Bicalutamide-resistant versus parental human LNCaP prostate cancer cells in 2D culture

Bicalutamide is a first-generation androgen receptor (AR) antagonist used to treat prostate cancer. A resistant, non-clonal LNCaP population was derived by culturing cells in 10 µM bicalutamide for about four months and is kept in the drug; it was compared with parental LNCaP by label-free proteomics of monolayer cultures. Castration-resistant prostate cancer often arises through adaptation to such chronic AR blockade.

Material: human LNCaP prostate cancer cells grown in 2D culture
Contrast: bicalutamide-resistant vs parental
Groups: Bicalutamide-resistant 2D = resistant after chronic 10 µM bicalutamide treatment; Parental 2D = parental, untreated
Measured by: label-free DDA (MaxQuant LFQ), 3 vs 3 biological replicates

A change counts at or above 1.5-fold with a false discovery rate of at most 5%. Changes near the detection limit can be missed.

Of 1840 proteins tested, 20 were higher and 29 lower in “Bicalutamide-resistant 2D” than in “Parental 2D”.

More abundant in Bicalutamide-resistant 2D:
gene	description	fold change	q
SQOR	Sulfide:quinone oxidoreductase, mitochondrial	11x	0.0008
ALDH3A2	Aldehyde dehydrogenase family 3 member A2	4.6x	0.01
ARG2	Arginase-2, mitochondrial	3x	0.02
SLC1A5	Neutral amino acid transporter B(0)	2.8x	0.04
PTGR1	Prostaglandin reductase 1	2.7x	0.03
MACROD1	ADP-ribose glycohydrolase MACROD1	2.6x	0.04
TST	Thiosulfate sulfurtransferase	2.6x	0.02
EPHX1	Epoxide hydrolase 1	2.5x	0.02
GLG1	Golgi apparatus protein 1	2.4x	0.03
DECR1	2,4-dienoyl-CoA reductase [(3E)-enoyl-CoA-producing], mitochondrial	2.2x	0.04
ACSL1	Long-chain-fatty-acid--CoA ligase 1	2x	0.04
UGDH	UDP-glucose 6-dehydrogenase	2x	0.02
USP5	Ubiquitin carboxyl-terminal hydrolase 5	1.9x	0.03
GLUD1/GLUD2	Glutamate dehydrogenase 1, mitochondrial	1.8x	0.03
FLNB	Filamin-B	1.7x	0.04
PGD	6-phosphogluconate dehydrogenase, decarboxylating	1.7x	0.04

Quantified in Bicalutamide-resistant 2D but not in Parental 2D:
gene name	name	replicates detected
MAGEA4	Melanoma-associated antigen 4	3/3
HMGN5	High mobility group nucleosome-binding domain-containing protein 5	3/3
MRPL53	Large ribosomal subunit protein mL53	3/3
THBS1	Thrombospondin-1	3/3

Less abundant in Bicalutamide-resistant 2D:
gene	protein name	fold change	q
MME	Neprilysin	55x	0.0002
UAP1	UDP-N-acetylhexosamine pyrophosphorylase	15x	0.0003
DHX36	ATP-dependent DNA/RNA helicase DHX36	6.3x	0.05
MAP1B	Microtubule-associated protein 1B	6.2x	0.02
PDLIM5	PDZ and LIM domain protein 5	6.2x	0.01
MAOA	Amine oxidase [flavin-containing] A	3.9x	0.01
CRIP2	Cysteine-rich protein 2	3.9x	0.05
TAGLN2	Transgelin-2	3.3x	0.01
FKBP5	Peptidyl-prolyl cis-trans isomerase FKBP5	3.1x	0.03
GALK1	Galactokinase	3x	0.03
ISG15	Ubiquitin-like protein ISG15	2.8x	0.03
TMEM205	Transmembrane protein 205	2.8x	0.04
RPL27A	Large ribosomal subunit protein uL15	2.7x	0.03
TPT1	Translationally-controlled tumor protein	2.5x	0.03
B2M	Beta-2-microglobulin	2.5x	0.03
RPL37A	Large ribosomal subunit protein eL43	2.4x	0.04
NTPCR	Cancer-related nucleoside-triphosphatase	2.1x	0.04
VTA1	Vacuolar protein sorting-associated protein VTA1 homolog	2.1x	0.03
H4C1	Histone H4	2.1x	0.04
RPS7	Small ribosomal subunit protein eS7	2.1x	0.02
MAT2B	Methionine adenosyltransferase 2 subunit beta	2x	0.05
GFUS	GDP-L-fucose synthase	2x	0.04
RPL34	Large ribosomal subunit protein eL34	2x	0.04
NASP	Nuclear autoantigenic sperm protein	1.8x	0.03
TXNDC17	Thioredoxin domain-containing protein 17	1.8x	0.04

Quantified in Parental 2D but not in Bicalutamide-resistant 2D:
symbol	description	replicates detected
KLK3	Prostate-specific antigen	3/3
NT5C3A	Cytosolic 5'-nucleotidase 3A	3/3
SMARCE1	SWI/SNF-related matrix-associated actin-dependent regulator of chromatin subfamily E member 1	3/3
MDC1	Mediator of DNA damage checkpoint protein 1	3/3

Prostate-specific antigen (KLK3) was not detected in the resistant cells and FKBP5 fell about threefold, consistent with suppressed AR signalling, which may partly reflect the drug still present in their medium. Among increases are the mitochondrial beta-oxidation auxiliary enzyme DECR1, the acyl-CoA synthetase ACSL1, and two enzymes of sulfide metabolism, SQOR and TST. Neprilysin (MME), an androgen-regulated peptidase, shows the largest measured fold drop.